Splicing factor YJU2 (Yju2), Mus musculus [Q9D6J3]

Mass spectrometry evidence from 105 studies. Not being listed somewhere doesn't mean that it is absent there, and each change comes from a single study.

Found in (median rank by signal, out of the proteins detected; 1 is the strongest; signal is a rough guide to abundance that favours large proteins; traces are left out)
* pluripotent stem cells	#2200 of 7000 (1 study)
* mIMCD3 cells	#2500 of 5400 (1 study)
* retina	#2200 of 4400 (3 studies, 1400 to 3400)
* glomerulus	#2700 of 6300 (1 study)
* E0771 cells	#2600 of 6000 (1 study)
* BMA3.1A7 cells	#2600 of 5500 (1 study)
* hepatoma cells	#3500 of 8600 (1 study)
* induced regulatory T cells	#2500 of 3800 (1 study)
* bone marrow inflammatory monocytes	#3400 of 6700 (1 study)
* neuroblastoma tumor	#3800 of 8200 (2 studies, 3100 to 4600)
* CD4+ T cells	#3600 of 7100 (6 studies, 3200 to 4700)
* blood progenitor cells	#3900 of 8300 (1 study)
* activated splenocytes	#3100 of 5000 (1 study)
* Pfa1 cells	#2800 of 4100 (1 study)
* microglia	#3600 of 6700 (4 studies, 2600 to 4600)
* activated B cells	#3900 of 7800 (2 studies, 3400 to 4400)
* CGR8 cells	#3400 of 6000 (1 study)
* J774A.1 cells	#3400 of 5900 (1 study)
* lymph node T cells	#3700 of 7000 (1 study)
* cortical neurons	#3300 of 5200 (2 studies, 3200 to 3300)
* B cells	#3500 of 6000 (1 study)
* preMegE bone marrow progenitors	#2900 of 4200 (1 study)
* immortalized bone marrow-derived macrophages	#3600 of 6300 (1 study)
* RAW264.7 cells	#3600 of 6200 (1 study)
* CD8+ T cells	#3800 of 6800 (9 studies, middle half 3400 to 4100)
* lung adenocarcinoma cells	#3400 of 5500 (1 study)
* somites	#4000 of 7500 (1 study)
* heart	#3300 of 4900 (1 study)
* MutuDC cells	#3800 of 6400 (1 study)
* T cells	#4100 of 7400 (1 study)
* head	#3600 of 5800 (1 study)
* embryonic stem cells	#4000 of 7000 (8 studies, middle half 3100 to 4300)
* anterior presomitic mesoderm	#4200 of 7500 (1 study)
* spermatogonia	#4200 of 7300 (1 study)
* bone marrow-derived macrophages	#4400 of 7800 (1 study)
* blood myeloid cells	#3800 of 6000 (1 study)
* testis	#4900 of 9600 (2 studies, 3800 to 5900)
* posterior presomitic mesoderm	#4300 of 7400 (1 study)
* hematopoietic progenitor cells	#4100 of 6600 (1 study)
* spermatocytes	#4300 of 7000 (1 study)
* BV-2 cells	#4000 of 6200 (3 studies, 1600 to 4400)
* neural retina	#4100 of 6200 (2 studies, 3500 to 4700)
* muscle stem cells	#4000 of 5900 (2 studies, 3200 to 4800)
* NIH-3T3 cells	#3900 of 5700 (1 study)
* B16-F10 cells	#4500 of 7400 (1 study)
* thymus	#4700 of 7900 (2 studies, 4200 to 5100)
* liver sinusoidal endothelial cells	#4200 of 6500 (1 study)
* embryonic fibroblasts	#4400 of 6800 (7 studies, 2900 to 5000)
* lung	#4300 of 6600 (1 study)
* podocytes	#4600 of 7400 (1 study)
* astrocytes	#4200 of 6100 (1 study)
* ML-1 cells	#4500 of 7000 (1 study)
* embryo head	#4600 of 7400 (1 study)
* spinal cord stem cell cultures	#4800 of 7700 (1 study)
* ovary	#5000 of 7900 (1 study)
* pancreatic cancer cells	#4800 of 7100 (1 study)
* striatum	#5100 of 7800 (1 study)
* C2C12 cells	#5000 of 7200 (1 study)
* fibroblasts	#5300 of 7900 (1 study)
* glomeruli	#6000 of 9700 (1 study)
* IMG microglial cells	#5600 of 8100 (1 study)
* kidney glomerulus	#5900 of 8800 (1 study)
* spleen	#5800 of 8600 (3 studies, 2900 to 6100)

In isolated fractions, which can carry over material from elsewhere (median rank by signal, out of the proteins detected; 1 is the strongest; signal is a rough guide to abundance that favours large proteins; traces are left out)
* embryonic stem cells, nucleus	#1700 of 6700 (1 study)
* embryonic stem cells, chromatin	#2100 of 7900 (1 study)

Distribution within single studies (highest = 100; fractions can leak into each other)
* microglia 100, BV-2 cells 40, cultured microglia 13
* fractions of neural stem cells: nucleus 100, whole 48, cytosol 46

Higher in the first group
* CD19+ B cells sorted from lymph nodes of adult C57BL/6 mice; LPS and IL-4 (24 h) vs naive: 1.7x (n=3)
* mouse C3H10T1/2 cells; Acly shRNA knockdown vs control: 1.6x (n=3)
* CD8 T cells from spleen of mice; Ant2 knockout vs wild type: quantified only in Ant2 knockout (n=5)
* EpCAM+ colonic epithelial cells sorted from distal colon of C57BL/6 mice; wild-type C. rodentium-attached cells (6 dpi) vs uninfected: 1.4x (n=3)
* EpCAM+ colonic epithelial cells sorted from distal colon of C57BL/6 mice; CRM12 C. rodentium-attached cells (6 dpi) vs uninfected: 1.4x (n=3)
* mouse embryonic stem cells (E14TG2a) differentiated towards epiblast-like cells; 72 h of epiblast-like cell induction vs untreated: 1.5x (n=4)
* mouse E14Tg2a embryonic stem cells; epiblast-like stem cells (72 h) vs 2iL ground state: quantified only in EpiLSC (n=3)
* mouse E14Tg2a embryonic stem cells; 2iL to serum/LIF for 3 days vs 2iL: quantified only in SL day 3 (n=3)
* epiblast-like cells differentiated for 48 h from mouse J1 embryonic stem cells vs naive mouse J1 embryonic stem cells cultured in 2i/LIF; epiblast-like cells (48 h differentiation) vs naive embryonic stem cells, both wild type: 2x (n=3)
* mouse embryonic stem cell-derived gastruloids; 72 h vs 0 h: 1.6x (n=3)
* mouse embryonic stem cell-derived gastruloids; 96 h vs 0 h: 1.5x (n=3)
* mouse embryonic stem cell-derived gastruloids; 120 h vs 0 h: 1.5x (n=3)
* immortalized mouse macrophages with CRISPR MARCKS knockout; LPS (6 h) vs untreated, in MARCKS knockout cells: 6.1x (n=3)
* immortalized mouse macrophages with CRISPR MARCKS knockout; LPS (24 h) vs untreated, in MARCKS knockout cells: 4.5x (n=3)
* intestinal epithelial cells isolated from the colon of mice; wild-type Citrobacter rodentium infection vs uninfected: 1.5x (n=2)
* pancreas of mice; cerulein-induced acute pancreatitis vs sham: 1.8x (n=6)
* right ventricle of mice; Pkp2 conditional knockout vs control: 1.5x (n=5)

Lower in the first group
* primary B cells from mouse lymph nodes, activated in culture; LPS + IL-4 stimulation vs naive: 1.7x (n=3)
* sorted male germ cells from mouse testis; round spermatids vs late diplotene spermatocytes: 2.7x (n=3)
* sorted male germ cells from mouse testis; early pachytene vs zygotene spermatocytes: 1.5x (n=3)

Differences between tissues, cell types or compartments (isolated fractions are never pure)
* mouse neural stem cells; nucleus vs whole cell input: 2.1x higher (n=4)
* mouse neural stem cells; nucleus vs cytosol: 2x higher (n=4)

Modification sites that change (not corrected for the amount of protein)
* S309 and/or S312 phosphorylation (Q9D6J3): mouse Ba/F3 pro-B cells expressing JAK2; JAK2 V617F vs wild-type JAK2, both untreated: 1.6x higher (n=4)